Title: Proteins in unfractionated small extracellular vesicles from human cardiac progenitor cells (rows 1–210 of 1051)

Human cardiac progenitor cells were grown in culture, and small extracellular vesicles (sEVs) were collected from their serum-free conditioned medium. The vesicles were isolated by a combined flowthrough and size-exclusion chromatography step. This page covers the bulk, unfractionated vesicle preparation before it was split into size-based subpopulations.

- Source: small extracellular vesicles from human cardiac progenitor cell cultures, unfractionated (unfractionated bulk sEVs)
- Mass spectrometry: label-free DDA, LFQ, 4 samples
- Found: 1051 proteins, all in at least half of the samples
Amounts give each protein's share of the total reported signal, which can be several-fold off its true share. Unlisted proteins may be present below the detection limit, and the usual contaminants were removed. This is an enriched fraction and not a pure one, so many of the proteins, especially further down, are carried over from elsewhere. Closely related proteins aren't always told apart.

1. COL6A3 [P12111] — 9.6%, annotated in: secreted and extracellular space
2. FN1 [P02751] — 7.1%, annotated in: secreted and extracellular space
3. COL1A1 [P02452] — 7%, annotated in: secreted and extracellular space
4. LAMB1 [P07942] — 4.7%, annotated in: secreted and extracellular space
5. COL1A2 [P08123] — 3.8%, annotated in: secreted and extracellular space
6. PTX3 [P26022] — 3.7%, annotated in: secreted
7. LAMA4 [Q16363] — 3.2%, annotated in: secreted and extracellular space
8. LAMC1 [P11047] — 3.1%, annotated in: secreted and extracellular space
9. THBS1 [P07996] — 3%, annotated in: secreted and cell surface
10. AGRN [O00468] — 2.8%, annotated in: secreted and extracellular space
11. ACTG1 [P63261] — 2.8%, annotated in: cytoplasm and cytoskeleton
12. TGFBI [Q15582] — 2.7%, annotated in: secreted and extracellular space
13. COL12A1 [Q99715] — 1.8%, annotated in: secreted and extracellular space
14. COL6A1 [P12109] — 1.7%, annotated in: secreted and extracellular space
15. LGALS3BP [Q08380] — 1.4%, annotated in: secreted and extracellular space
16. SRGN [P10124] — 1.4%, annotated in: cytoplasmic granule and cytolytic granule
17. NID1 [P14543] — 1.2%, annotated in: secreted and extracellular space
18. LAMA5 [O15230] — 1.1%, annotated in: secreted and extracellular space
19. POSTN [Q15063] — 1%, annotated in: Golgi and secreted
20. PXDN [Q92626] — 1%, annotated in: secreted and extracellular space
21. EFEMP1 [Q12805] — 1%, annotated in: secreted and extracellular space
22. COL6A2 [P12110] — 0.93%, annotated in: secreted and extracellular space
23. VCAN [P13611] — 0.9%, annotated in: secreted and extracellular space
24. BGN [P21810] — 0.88%, annotated in: secreted and extracellular space
25. SERPINE1 [P05121] — 0.84%, annotated in: secreted
26. HSPG2 [P98160] — 0.83%, annotated in: secreted and extracellular space
27. SDCBP [O00560] — 0.77%, annotated in: cell junction and focal adhesion
28. ITGB1 [P05556] — 0.71%, annotated in: cell membrane and cell projection
29. PDCD6IP [Q8WUM4] — 0.65%, annotated in: cytoplasm and cytosol
30. C3 [P01024] — 0.64%, annotated in: secreted and cell surface
31. EEF2 [P13639] — 0.61%, annotated in: cytoplasm and nucleus
32. APP [P05067] — 0.59%, annotated in: cell membrane and membrane
33. EMILIN1 [Q9Y6C2] — 0.53%, annotated in: secreted and extracellular space
34. EDIL3 [O43854] — 0.52%, annotated in: secreted
35. GAPDH [P04406] — 0.46%, annotated in: cytoplasm and cytosol
36. SRPX [P78539] — 0.45%, annotated in: cell surface
37. PTGFRN [Q9P2B2] — 0.45%, annotated in: endoplasmic reticulum and Golgi
38. COL3A1 [P02461] — 0.45%, annotated in: secreted and extracellular space
39. HTRA1 [Q92743] — 0.43%, annotated in: cell membrane and secreted
40. ANXA2/ANXA2P2 [P07355] — 0.41%, annotated in: secreted and extracellular space
41. PKM [P14618] — 0.41%, annotated in: cytoplasm and nucleus
42. H4C1 [P62805] — 0.37%, annotated in: nucleus and chromosome
43. B4GALT1 [P15291] — 0.36%, annotated in: Golgi and cell membrane
44. HAPLN1 [P10915] — 0.36%, annotated in: secreted and extracellular space
45. ITGA2 [P17301] — 0.35%, annotated in: membrane
46. ACTA1/ACTC1 [P68133] — 0.35%, annotated in: cytoplasm and cytoskeleton
47. FBN1 [P35555] — 0.35%, annotated in: secreted and extracellular space
48. VIM [P08670] — 0.34%, annotated in: cytoplasm and cytoskeleton
49. PLOD1 [Q02809] — 0.33%, annotated in: rough endoplasmic reticulum membrane
50. HSP90AB1 [P08238] — 0.32%, annotated in: cytoplasm and melanosome
51. HSPA8 [P11142] — 0.31%, annotated in: cytoplasm and melanosome
52. COL5A1 [P20908] — 0.31%, annotated in: secreted and extracellular space
53. QSOX1 [O00391] — 0.3%, annotated in: Golgi and secreted
54. TLN1 [Q9Y490] — 0.3%, annotated in: cell projection and ruffle membrane
55. ANPEP [P15144] — 0.29%, annotated in: cell membrane
56. PLOD2 [O00469] — 0.29%, annotated in: rough endoplasmic reticulum membrane
57. MFGE8 [Q08431] — 0.28%, annotated in: membrane and secreted
58. LTBP1 [Q14766] — 0.28%, annotated in: secreted and extracellular space
59. MYH9 [P35579] — 0.28%, annotated in: cytoplasm and cytoskeleton
60. COL4A2 [P08572] — 0.27%, annotated in: secreted and extracellular space
61. TUBB4B [P68371] — 0.26%, annotated in: cytoplasm and cytoskeleton
62. THBS2 [P35442] — 0.25%
63. EEF1A1/EEF1A1P5/EEF1A2 [P68104] — 0.25%, annotated in: cytoplasm and nucleus
64. NID2 [Q14112] — 0.24%, annotated in: secreted and extracellular space
65. BRWD1 [Q9NSI6] — 0.24%, annotated in: cytoplasm and nucleus
66. CD81 [P60033] — 0.23%, annotated in: cell membrane and basolateral cell membrane
67. TUBA1A/TUBA3D/TUBA3C [Q71U36] — 0.23%, annotated in: cytoplasm and cytoskeleton
68. SSC5D [A1L4H1] — 0.22%, annotated in: secreted and cytoplasm
69. H2AC6/H2AC25/H2AC4 [Q93077] — 0.22%, annotated in: nucleus and chromosome
70. SLC3A2 [P08195] — 0.21%, annotated in: apical cell membrane and cell membrane
71. H2BC14/H2BC15/H2BC9/… [Q99879] — 0.21%, annotated in: nucleus and chromosome
72. GNAI2 [P04899] — 0.2%, annotated in: cytoplasm and cytoskeleton
73. ENO1 [P06733] — 0.18%, annotated in: cytoplasm and cell membrane
74. GNB1 [P62873] — 0.17%
75. MMP2 [P08253] — 0.17%, annotated in: secreted and extracellular space
76. ITGA3 [P26006] — 0.16%, annotated in: cell membrane and cell projection
77. UBC/UBB/UBA52 [P0CG48] — 0.15%, annotated in: cytoplasm and nucleus
78. LIPG [Q9Y5X9] — 0.15%, annotated in: secreted
79. LGALS1 [P09382] — 0.12%, annotated in: secreted and extracellular space
80. ITGA5 [P08648] — 0.12%, annotated in: cell membrane and cell junction
81. FLNA [P21333] — 0.12%, annotated in: cytoplasm and cell cortex
82. DCN [P07585] — 0.11%, annotated in: secreted and extracellular space
83. NT5E [P21589] — 0.11%, annotated in: cell membrane
84. MSN [P26038] — 0.1%, annotated in: cell membrane and cytoplasm
85. CLTC [Q00610] — 0.1%, annotated in: cytoplasmic vesicle membrane and membrane
86. YWHAZ [P63104] — 0.1%, annotated in: cytoplasm and melanosome
87. RAP1B/RAP1BL [P61224] — 0.099%, annotated in: cell membrane and cytoplasm
88. NAMPT [P43490] — 0.097%, annotated in: nucleus and cytoplasm
89. ATP1A1 [P05023] — 0.096%, annotated in: cell membrane and basolateral cell membrane
90. ANXA6 [P08133] — 0.094%, annotated in: cytoplasm and melanosome
91. LTBP2 [Q14767] — 0.094%, annotated in: secreted and extracellular space
92. GNB2 [P62879] — 0.092%, annotated in: cytoplasm and perinuclear region
93. ITGAV [P06756] — 0.091%, annotated in: cell membrane and cell junction
94. EIF4A1 [P60842] — 0.091%, annotated in: cytoplasm and perinuclear region
95. CFL1 [P23528] — 0.09%, annotated in: nucleus and cytoplasm
96. ADAM10 [O14672] — 0.088%, annotated in: cell membrane and Golgi
97. PPIA [P62937] — 0.086%, annotated in: cytoplasm and secreted
98. ADAMTS12 [P58397] — 0.084%, annotated in: secreted and extracellular space
99. ANXA5 [P08758] — 0.082%
100. CD59 [P13987] — 0.081%, annotated in: cell membrane and secreted
101. SLC44A1 [Q8WWI5] — 0.081%, annotated in: cell membrane and mitochondrion
102. CCT4 [P50991] — 0.081%, annotated in: cytoplasm and melanosome
103. STOM [P27105] — 0.077%, annotated in: cell membrane and cytoplasm
104. CD9 [P21926] — 0.075%, annotated in: cell membrane and membrane
105. HSP90AA1 [P07900] — 0.075%, annotated in: nucleus and cytoplasm
106. COL18A1 [P39060] — 0.074%, annotated in: secreted and extracellular space
107. VCL [P18206] — 0.074%, annotated in: cell membrane and cell junction
108. TTYH3 [Q9C0H2] — 0.073%, annotated in: cell membrane
109. TNC [P24821] — 0.072%, annotated in: secreted and extracellular space
110. LRP1 [Q07954] — 0.069%, annotated in: cell membrane and membrane
111. KPNB1 [Q14974] — 0.067%, annotated in: cytoplasm and nucleus
112. LOXL2 [Q9Y4K0] — 0.067%, annotated in: secreted and extracellular space
113. EHD1 [Q9H4M9] — 0.066%, annotated in: recycling endosome membrane and early endosome membrane
114. PRDX6 [P30041] — 0.066%, annotated in: cytoplasm and lysosome
115. CTNNA1 [P35221] — 0.066%, annotated in: cytoplasm and cytoskeleton
116. CAP1 [Q01518] — 0.066%, annotated in: cell membrane
117. FAT1 [Q14517] — 0.066%, annotated in: cell membrane and nucleus
118. LDHA [P00338] — 0.066%, annotated in: cytoplasm
119. COL4A1 [P02462] — 0.065%, annotated in: secreted and extracellular space
120. CD44 [P16070] — 0.064%, annotated in: cell membrane and cell projection
121. YWHAE [P62258] — 0.062%, annotated in: nucleus and cytoplasm
122. HSPA5 [P11021] — 0.062%, annotated in: endoplasmic reticulum and melanosome
123. EFEMP2 [O95967] — 0.061%, annotated in: secreted and extracellular space
124. CSF1 [P09603] — 0.061%, annotated in: cell membrane and secreted
125. GANAB [Q14697] — 0.06%, annotated in: endoplasmic reticulum and Golgi
126. ANXA1 [P04083] — 0.059%, annotated in: nucleus and cytoplasm
127. GPC1 [P35052] — 0.058%, annotated in: cell membrane and endosome
128. SPTBN1 [Q01082] — 0.057%, annotated in: cytoplasm and cytoskeleton
129. EHD4 [Q9H223] — 0.056%, annotated in: early endosome membrane and recycling endosome membrane
130. COL5A2 [P05997] — 0.056%, annotated in: secreted and extracellular space
131. LRRC17 [Q8N6Y2] — 0.056%, annotated in: secreted and extracellular space
132. MVP [Q14764] — 0.055%, annotated in: cytoplasm and nucleus
133. SPTAN1 [Q13813] — 0.054%, annotated in: cytoplasm and cytoskeleton
134. SLC1A5 [Q15758] — 0.053%, annotated in: cell membrane and melanosome
135. PGK1 [P00558] — 0.053%, annotated in: cytoplasm and cytosol
136. PLTP [P55058] — 0.053%, annotated in: secreted and nucleus
137. ENG [P17813] — 0.052%, annotated in: cell membrane
138. PLXNB2 [O15031] — 0.052%, annotated in: cell membrane
139. RPLP0/RPLP0P6 [P05388] — 0.051%, annotated in: nucleus and cytoplasm
140. EHD2 [Q9NZN4] — 0.051%, annotated in: cell membrane and membrane
141. CLIC1 [O00299] — 0.051%, annotated in: nucleus and cytoplasm
142. NNMT [P40261] — 0.051%, annotated in: cytoplasm
143. CCT2 [P78371] — 0.05%, annotated in: cytoplasm
144. CSE1L [P55060] — 0.049%, annotated in: cytoplasm and nucleus
145. TUBB [P07437] — 0.049%, annotated in: cytoplasm and cytoskeleton
146. PAPPA [Q13219] — 0.046%, annotated in: secreted
147. RHOA [P61586] — 0.046%, annotated in: cell membrane and cytoplasm
148. ALDOA [P04075] — 0.046%, annotated in: cytoplasm and myofibril
149. HYOU1 [Q9Y4L1] — 0.046%, annotated in: endoplasmic reticulum
150. PFN1 [P07737] — 0.045%, annotated in: cytoplasm and cytoskeleton
151. MME [P08473] — 0.045%, annotated in: cell membrane
152. H3C15/H3-3A/H3C1/… [Q71DI3] — 0.044%, annotated in: nucleus and chromosome
153. PLEC [Q15149] — 0.043%, annotated in: cytoplasm and cytoskeleton
154. CXCL6 [P80162] — 0.043%, annotated in: secreted
155. MYL6 [P60660] — 0.042%
156. CCT6A [P40227] — 0.042%, annotated in: cytoplasm
157. SERPINE2 [P07093] — 0.042%, annotated in: secreted and extracellular space
158. HAPLN3 [Q96S86] — 0.042%, annotated in: secreted and extracellular space
159. CALM3/CALM2/CALM1 [P0DP25] — 0.041%, annotated in: cytoplasm and cytoskeleton
160. TGFB1 [P01137] — 0.04%, annotated in: secreted and extracellular space
161. CCT8 [P50990] — 0.04%, annotated in: cytoplasm and cytoskeleton
162. NIBAN2 [Q96TA1] — 0.04%, annotated in: cytoplasm and cytosol
163. GDI2 [P50395] — 0.04%, annotated in: cytoplasm and membrane
164. TPI1 [P60174] — 0.04%, annotated in: cytoplasm
165. BSG [P35613] — 0.039%, annotated in: melanosome and cell membrane
166. CLIC4 [Q9Y696] — 0.039%, annotated in: cytoplasm and cytoskeleton
167. GSTP1 [P09211] — 0.039%, annotated in: cytoplasm and mitochondrion
168. LAMB2 [P55268] — 0.039%, annotated in: secreted and extracellular space
169. ATP6AP2 [O75787] — 0.039%, annotated in: endoplasmic reticulum and lysosome
170. TGFB2 [P61812] — 0.038%, annotated in: secreted and extracellular space
171. TUBA1B [P68363] — 0.038%, annotated in: cytoplasm and cytoskeleton
172. NRP1 [O14786] — 0.038%, annotated in: secreted and mitochondrion
173. EZR [P15311] — 0.038%, annotated in: apical cell membrane and cell projection
174. CCT5 [P48643] — 0.038%, annotated in: cytoplasm and cytoskeleton
175. VAT1 [Q99536] — 0.038%, annotated in: cytoplasm and mitochondrion
176. RALA [P11233] — 0.037%, annotated in: cell membrane and cleavage furrow
177. SLC31A1 [O15431] — 0.037%, seen in 3 of 4, annotated in: cell membrane and early endosome membrane
178. RPS8 [P62241] — 0.037%, annotated in: cytoplasm and membrane
179. UBA1 [P22314] — 0.036%, annotated in: cytoplasm and mitochondrion
180. HSP90B1 [P14625] — 0.036%, annotated in: endoplasmic reticulum and sarcoplasmic reticulum lumen
181. MFAP2 [P55001] — 0.036%, annotated in: secreted and extracellular space
182. RAB1B [Q9H0U4] — 0.036%, annotated in: cytoplasm and membrane
183. ACTN4 [O43707] — 0.035%, annotated in: nucleus and cytoplasm
184. SRPX2 [O60687] — 0.035%, annotated in: secreted and cytoplasm
185. PLSCR3 [Q9NRY6] — 0.035%, annotated in: mitochondrion and nucleus
186. CCT3 [P49368] — 0.035%, annotated in: cytoplasm
187. SPARC [P09486] — 0.035%, annotated in: secreted and extracellular space
188. DPYSL3 [Q14195] — 0.034%, annotated in: cytoplasm and cell projection
189. GNG12 [Q9UBI6] — 0.033%, annotated in: cell membrane
190. ATIC [P31939] — 0.033%, annotated in: cytoplasm and cytosol
191. ALCAM [Q13740] — 0.032%, annotated in: cell membrane and cell projection
192. PRDX1 [Q06830] — 0.032%, annotated in: cytoplasm and melanosome
193. TIMP1 [P01033] — 0.032%, annotated in: secreted
194. WDR1 [O75083] — 0.032%, annotated in: cytoplasm and cytoskeleton
195. CCT7 [Q99832] — 0.031%, annotated in: cytoplasm
196. ARF1/ARF3 [P84077] — 0.031%, annotated in: Golgi and synapse
197. IQGAP1 [P46940] — 0.031%, annotated in: cell membrane and nucleus
198. HSPA1B/HSPA1A [P0DMV9] — 0.031%, annotated in: cytoplasm and cytoskeleton
199. SLC39A14 [Q15043] — 0.031%, annotated in: cell membrane and apical cell membrane
200. MCAM [P43121] — 0.03%, annotated in: membrane
201. PCOLCE [Q15113] — 0.03%, annotated in: secreted
202. CFH [P08603] — 0.03%, annotated in: secreted
203. PPP2R1A [P30153] — 0.03%, annotated in: cytoplasm and nucleus
204. CDC42 [P60953] — 0.03%, annotated in: cell membrane and cytoplasm
205. RPSA [P08865] — 0.03%, annotated in: cell membrane and cytoplasm
206. PRSS23 [O95084] — 0.03%, annotated in: secreted
207. WNT5A [P41221] — 0.029%, annotated in: secreted and extracellular space
208. PDGFRB [P09619] — 0.029%, annotated in: cell membrane and cytoplasmic vesicle
209. CTNNB1 [P35222] — 0.029%, annotated in: cytoplasm and nucleus
210. EPHA2 [P29317] — 0.028%, annotated in: cell membrane and cell projection

Extracellular matrix components dominate the top of the list, including collagens VI and I, fibronectin, laminins and thrombospondin-1. These proteins are probably secreted matrix that co-isolates with vesicles from conditioned medium rather than vesicle cargo. Classic vesicle markers such as syntenin-1, ALIX (PDCD6IP) and integrin beta-1 also rank high.